# Nelfb Negative elongation factor B in Mus musculus

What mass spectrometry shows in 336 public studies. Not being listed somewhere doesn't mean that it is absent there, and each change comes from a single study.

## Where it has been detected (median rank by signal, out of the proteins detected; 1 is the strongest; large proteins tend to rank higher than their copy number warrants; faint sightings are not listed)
spermatocytes | #1100 of 7000 (1 study)
cancer-associated fibroblasts | #1000 of 5500 (1 study)
embryo head | #1300 of 7400 (1 study)
thoracic aorta | #1400 of 7900 (1 study)
B16-F10 cells | #1400 of 7400 (1 study)
CLU177 cells | #1200 of 4100 (1 study)
GT1-7 cells | #1200 of 4200 (1 study)
lymph node T cells | #1600 of 7000 (1 study)
LLC cells | #1400 of 5500 (1 study)
activated B cells | #1700 of 7800 (2 studies, 1600 to 1900)
spermatogonia | #1600 of 5900 (2 studies, 1400 to 1800)
spleen T cells | #1200 of 3300 (1 study)
Th17 cells | #1500 of 4600 (2 studies, 1100 to 1800)
pancreatic epithelial cells | #1600 of 5400 (1 study)
calvarial osteoblasts | #1600 of 4800 (1 study)
inhibitory forebrain neurons | #1400 of 3800 (1 study)
lung tumor | #1500 of 4400 (1 study)
KPK cells | #1400 of 3700 (1 study)
colon epithelium (Mus musculus with Citrobacter rodentium) | #1800 of 6300 (1 study)
B cells | #1800 of 6000 (3 studies, 1300 to 2000)
Th2 cells | #2100 of 7200 (2 studies, 1900 to 2200)
MH22a cells | #1900 of 6300 (1 study)
lung neutrophils | #1600 of 4200 (1 study)
spleen B cells | #2000 of 5900 (2 studies, 1900 to 2000)
anterior presomitic mesoderm | #2200 of 7500 (1 study)
cytotoxic T cells | #2100 of 6600 (5 studies, 1900 to 2300)
ML-1 cells | #2200 of 7000 (1 study)
glomeruli | #2600 of 9700 (1 study)
blood progenitor cells | #2400 of 8300 (1 study)
LM3 cells | #2000 of 5800 (1 study)
CD4+ T cells | #2200 of 7100 (7 studies, 2000 to 3000)
posterior presomitic mesoderm | #2300 of 7400 (1 study)
somites | #2300 of 7500 (1 study)
iKras PDAC cells | #1900 of 5100 (1 study)
nucleus pulposus | #1800 of 4300 (1 study)
neocortex | #1900 of 5100 (1 study)
KP-1 cells | #1600 of 3600 (1 study)
microglia | #2200 of 6300 (7 studies, 640 to 3200)
spinal cord macrophages | #2500 of 8400 (1 study)
CGR8 cells | #2100 of 6000 (1 study)
oocytes | #1900 of 4700 (2 studies, 1500 to 2300)
activated splenocytes | #2000 of 5000 (1 study)
neural stem cells | #2300 of 6500 (2 studies, 1900 to 2700)
pluripotent stem cells | #2400 of 7000 (1 study)
peritoneal exudate cells | #2000 of 4700 (1 study)
naive CD8+ T cells | #2000 of 4700 (2 studies, 1800 to 2100)
round spermatids | #2200 of 6100 (2 studies, 1800 to 2700)
AML cells | #2100 of 5600 (1 study)
BMA3.1A7 cells | #2100 of 5500 (1 study)
CD8+ T cells | #2400 of 6700 (11 studies, middle half 2100 to 2600)
MutuDC cells | #2300 of 6400 (1 study)
bone marrow inflammatory monocytes | #2400 of 6700 (1 study)
preMegE bone marrow progenitors | #1900 of 4200 (1 study)
retinal progenitor cells | #2000 of 4700 (1 study)
T cells | #2300 of 6100 (3 studies, 1900 to 2400)
thymus | #2600 of 7900 (2 studies)
fetal liver HSPCs | #1800 of 3800 (1 study)
fibroblasts | #2400 of 6400 (2 studies, 1700 to 3100)
lung adenocarcinoma cells | #2200 of 5500 (1 study)
forebrain | #2600 of 7600 (1 study)
preCFU-E bone marrow progenitors | #2000 of 4400 (1 study)
marginal zone B cells | #2100 of 4900 (1 study)
splenic marginal zone B cells | #2100 of 4900 (1 study)
NSC-34 cells | #2400 of 6300 (1 study)
cardiac outflow tract | #2400 of 6200 (1 study)
colon epithelial cells | #2400 of 5800 (4 studies, 2100 to 3200)
bone marrow neutrophils | #1900 of 3800 (2 studies, 1700 to 2200)
pancreatic islets | #2600 of 7200 (4 studies, 2200 to 4000)
cortical neurons (Mus musculus with West Nile virus) | #2200 of 4800 (1 study)
leukemia stem cells | #2400 of 6100 (2 studies, 1400 to 3500)
neural retina | #2500 of 6200 (2 studies, 2200 to 2700)
muscle stem cells | #2400 of 5900 (2 studies, 1500 to 3300)
embryo | #2400 of 5700 (1 study)
N9 microglia | #2500 of 6300 (1 study)
pericytes | #2300 of 5000 (1 study)
hematopoietic progenitor cells | #2600 of 6600 (1 study)
spleen | #2800 of 7800 (8 studies, middle half 2400 to 3500)
Ba/F3 cells | #2400 of 5300 (2 studies, 2200 to 2500)
cortical neurons | #2500 of 6000 (5 studies, 1600 to 3800)
mini-oocytes | #2500 of 6000 (1 study)
head | #2500 of 5800 (1 study)
podocytes | #2800 of 7400 (1 study)
lens | #1900 of 3200 (1 study)
peritoneal mast cells | #2300 of 4700 (1 study)
tenocytes | #2600 of 6200 (1 study)
bone marrow | #3000 of 7600 (2 studies, 2500 to 3400)
gastruloids | #2400 of 5000 (1 study)
liver sinusoidal endothelial cells | #2800 of 6500 (1 study)
bone marrow pro/pre-B cells | #2200 of 4200 (1 study)
testis | #3000 of 7800 (4 studies, 2400 to 3600)
kidney medullary cells | #2200 of 4200 (1 study)
preosteoclasts | #2600 of 5600 (1 study)
pancreatic cancer organoids | #2500 of 5100 (1 study)
bEnd.3 cells | #2600 of 5300 (2 studies, 2400 to 2700)
embryonic fibroblasts | #2900 of 6800 (14 studies, middle half 2400 to 3800)
hepatoma cells | #3300 of 8600 (1 study)
C2C12 cells | #3100 of 7200 (1 study)
colon | #3200 of 8200 (4 studies, 2800 to 4000)
intestinal organoids | #2600 of 5300 (2 studies, 2600 to 2700)
embryonic cerebral cortex | #2900 of 6200 (2 studies, 2600 to 3100)
ileum | #2800 of 6100 (1 study)
forearm bone | #2900 of 6400 (1 study)
spinal cord stem cell cultures | #2600 of 4900 (1 study)
natural killer cells | #2500 of 4600 (2 studies, 2400 to 2600)
pelvis | #2900 of 6100 (1 study)
paw skin | #3100 of 6900 (2 studies, 2700 to 3500)
Hoxb8 progenitor cells | #2500 of 4800 (1 study)
forebrain excitatory neurons | #2500 of 4700 (1 study)
hepatocytes | #3100 of 7100 (2 studies, 2800 to 3400)
embryonic stem cells | #2700 of 5100 (22 studies, middle half 2400 to 3100)
T-cell blasts | #2400 of 4100 (1 study)
NIH-3T3 cells | #2900 of 5800 (4 studies, 2400 to 3700)
liver endothelial cells | #2400 of 4100 (1 study)
macrophages | #2800 of 5500 (2 studies, 2300 to 3300)
proximal colon | #2900 of 5900 (1 study)
femur | #3000 of 6200 (1 study)
alveolar macrophages | #2400 of 4000 (1 study)
mesangial cells | #2300 of 3500 (1 study)
large intestine | #3300 of 7300 (1 study)
calvaria | #2600 of 4600 (1 study)
bone marrow-derived macrophages | #3000 of 6300 (6 studies, 1900 to 3500)
glomerular endothelial cells | #2400 of 4000 (1 study)
distal colon | #3000 of 6000 (1 study)
lung | #3100 of 6600 (11 studies, middle half 2800 to 3500)
Neuro-2a cells | #3300 of 7200 (2 studies, 3200 to 3400)
quadriceps muscle | #2500 of 4000 (1 study)
Hoxb8-derived neutrophils | #2400 of 3900 (1 study)
blastocyst | #2500 of 4200 (1 study)
MIN6 cells | #2900 of 5600 (2 studies, 2000 to 3900)
glomerulus | #2500 of 4100 (2 studies, 2300 to 2700)
ovary | #3300 of 6900 (2 studies, 2800 to 3800)
lung fibroblasts | #3300 of 7100 (1 study)
gastric epithelial cells | #2700 of 4400 (1 study)
retina | #3000 of 5400 (6 studies, 2300 to 4400)
brain endothelial cells | #2800 of 4900 (4 studies, 1900 to 3200)
mIMCD-3 cells | #2900 of 5100 (2 studies, 2400 to 3400)
small cell lung cancer cells | #3100 of 5700 (1 study)
bone marrow monocytes | #2600 of 4100 (1 study)
astrocytes | #3400 of 6800 (2 studies, 3100 to 3700)
J774A.1 cells | #3200 of 5900 (1 study)
intestinal epithelial cells | #3500 of 7300 (1 study)
small intestine epithelium | #2900 of 4900 (1 study)
MEF cells | #3000 of 5100 (1 study)
cortical GFP-negative cells | #2600 of 3900 (2 studies, 2200 to 3000)
BV-2 cells | #3300 of 6200 (3 studies, 3300 to 3800)
cortical astrocytes | #3400 of 6500 (1 study)
stomach | #3700 of 7700 (3 studies)
cultured microglia | #3600 of 7000 (1 study)
right ventricle | #3000 of 5100 (1 study)
immortalized macrophages | #3000 of 4900 (1 study)
E0771 cells | #3400 of 6000 (1 study)
B16 cells | #3200 of 5600 (1 study)
cortical cultures (Mus musculus with Human alphaherpesvirus 1) | #2800 of 4100 (1 study)
spinal cord neural stem cells | #3200 of 5400 (1 study)
immortalized bone marrow-derived macrophages | #3100 of 5100 (3 studies, 2200 to 3400)
primary myoblasts | #3400 of 6000 (1 study)
kidney tubules | #3400 of 6100 (2 studies, 3400 to 3500)
activated CD4+ T cells | #3000 of 4400 (1 study)
heart left ventricle | #3200 of 5000 (1 study)
γδT17 cells | #3500 of 6100 (1 study)
kidney | #3700 of 6600 (10 studies, middle half 3300 to 4000)
hippocampus | #3800 of 7000 (4 studies, 600 to 5200)
IMG microglial cells | #4000 of 7700 (2 studies, 3900 to 4100)
pancreas | #3900 of 7400 (2 studies, 3500 to 4300)
left ventricle | #3200 of 4900 (1 study)
splenic red pulp macrophages | #3700 of 6400 (1 study)
dorsal root ganglion | #4300 of 8800 (2 studies, 3900 to 4700)
epididymal white adipose tissue | #3600 of 6200 (3 studies, 2800 to 4100)
RAW264.7 cells | #3300 of 5300 (3 studies, 3100 to 3400)
cortex | #3800 of 6700 (1 study)
Paneth cells | #3100 of 4600 (1 study)
peritoneal macrophages | #3900 of 6800 (1 study)
cerebral cortex | #3800 of 6500 (4 studies, 1900 to 5000)
liver | #3800 of 6400 (23 studies, middle half 3300 to 4100)
cerebellum | #4000 of 6900 (3 studies, 2900 to 4700)
primary neurons | #4600 of 9200 (1 study)
kidney glomerulus | #4600 of 8800 (1 study)
pancreatic cancer cells | #4100 of 7100 (1 study)
skeletal muscle | #4300 of 7500 (2 studies, 4100 to 4400)
intestine | #4300 of 7600 (3 studies, 2500 to 4800)
hippocampal neurons | #4500 of 8000 (1 study)
sciatic nerve | #4200 of 7000 (3 studies, 3600 to 4700)
left atrium | #3700 of 5500 (1 study)
cardiomyocytes | #3900 of 5800 (2 studies, 3600 to 4200)
brain | #4400 of 7300 (10 studies, middle half 3800 to 4900)
gonadal adipose tissue | #4100 of 6400 (1 study)
heart | #4200 of 6500 (3 studies, 1400 to 4800)
subcutaneous adipose tissue | #4900 of 8700 (1 study)
visceral adipose tissue | #4900 of 8700 (1 study)
hypothalamus | #4300 of 6700 (2 studies, 4000 to 4600)
prefrontal cortex | #4300 of 6400 (1 study)
small intestine | #4500 of 6900 (1 study)
striatum | #4900 of 7800 (3 studies, 3500 to 5400)
mast cells | #4500 of 6600 (1 study)
brown adipose tissue | #5100 of 7900 (1 study)
gonadal white adipocytes | #5100 of 7600 (1 study)
thalamus | #5700 of 8800 (1 study)

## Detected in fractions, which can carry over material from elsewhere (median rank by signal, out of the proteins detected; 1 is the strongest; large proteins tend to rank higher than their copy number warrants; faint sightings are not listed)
GT1-7 cells, light organelle pellet | #730 of 3500 (1 study)
embryonic stem cells, chromatin | #1000 of 5400 (2 studies, 770 to 1300)
early differentiated embryonic stem cells, chromatin | #1200 of 4200 (1 study)
bone marrow, cytoplasm | #1700 of 7300 (1 study)
embryonic stem cells, nucleus | #2000 of 6700 (1 study)

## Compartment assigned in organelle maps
cytoplasm (UniProt gives nucleus) | liver

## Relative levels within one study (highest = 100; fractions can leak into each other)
microglia 100, cultured microglia 33, BV-2 cells 31
bone marrow 100, large intestine 70, spleen 69, lung 69, down to kidney 30
paw skin 100, sciatic nerve 66, dorsal root ganglion 60, dorsal spinal cord 21

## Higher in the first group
mouse oocytes and preimplantation embryos; 8-cell embryo vs 4-cell embryo: quantified only in 8-cell (n=3)
blastocysts from C57BL/6J female x PWK/PhJ male mice, cultured in vitro from 8-cell embryos vs full-grown oocytes of C57BL/6J female mice; blastocyst vs full-grown oocyte: quantified only in Blastocyst (n=2)
oocyte-like cells (mini-oocytes) induced in culture from mouse embryonic stem cells vs fully grown oocytes collected from ovaries of mice; 4F mini-oocytes (day 21) vs in vivo fully grown oocytes: 8-fold (n=3)
oocyte-like cells (mini-oocytes) induced in culture from mouse embryonic stem cells vs fully grown oocytes collected from ovaries of mice; 8F mini-oocytes (day 21) vs in vivo fully grown oocytes: 6.7-fold (n=3)
primary hepatocytes isolated from liver of adult male C57BL/6NTac mice and 2D-cultured vs liver of adult male C57BL/6NTac mice; 24 h 2D culture of primary hepatocytes vs whole liver: 6.9-fold (n=8)

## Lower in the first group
brain of C57BL/6J mice; 4 weeks vs 1 week of age: 1.7-fold (n=9)
mouse E14Tg2a embryonic stem cells; serum/LIF steady state vs 2iL ground state: 1.6-fold (n=3)
immortalized bone-marrow-derived macrophages from mice; Pam3CSK4 priming then transfected Kdo2-lipid A vs untreated: 1.9-fold (n=3)
kidney of C57BL/6J mice; 4 weeks vs 1 week of age: 1.5-fold (n=10)
mouse embryonic fibroblast (MEF) cells; osmotic stress (sucrose 450 mosm/L, 24 h) vs control medium, both Bpgm knockdown: 1.6-fold (n=5)
oocytes isolated from mouse ovaries; postnatal day 15 vs day 10: 2.5-fold (n=6)

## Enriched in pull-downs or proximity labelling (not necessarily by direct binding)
anti-HA pull-downs from mouse B3 pre-B cells; HA-IKZF1 wild-type pull-down vs control cells pull-down: quantified only in IKZF1 wild type (n=3)
anti-AP-2α pull-downs from embryonic mouse telencephalon (cortex) lysates vs anti-IgG pull-downs from embryonic mouse telencephalon (cortex) lysates; AP-2α pull-down vs control IgG: quantified only in AP-2α pull-down (n=5)
streptavidin pull-downs of EdU-labelled DNA-bound proteins from murine polyomavirus-infected C57 mouse embryonic fibroblasts; EdU pulse vs DMSO control, harvested immediately: 7.8-fold (n=5)
streptavidin pull-downs of EdU-labelled DNA-bound proteins from murine polyomavirus-infected C57 mouse embryonic fibroblasts; EdU pulse-chase (2 h) vs DMSO control with 2 h chase: 6.2-fold (n=5)
immunoprecipitates from liver nuclear extracts of mice; anti-PER2 immunoprecipitation from wild-type vs Per1/2 knockout extract: 2.2-fold (n=2)

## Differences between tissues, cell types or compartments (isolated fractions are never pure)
Mus musculus; cerebellum vs frontal cortex: 1.7-fold higher (n=8)
Mus musculus; dorsal spinal cord vs dorsal root ganglia: 2.8-fold lower (n=6)

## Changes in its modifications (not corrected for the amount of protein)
S557 phosphorylation (Q8C4Y3): quiescent primary lung fibroblasts from mice, grown to confluence in culture; 32 °C vs 37 °C, both in 350 mOsm/l medium: 1.7-fold higher (n=2)
T559 phosphorylation (Q8C4Y3): quiescent primary lung fibroblasts from mice, grown to confluence in culture; 32 °C vs 37 °C, both in 350 mOsm/l medium: 1.4-fold higher (n=2)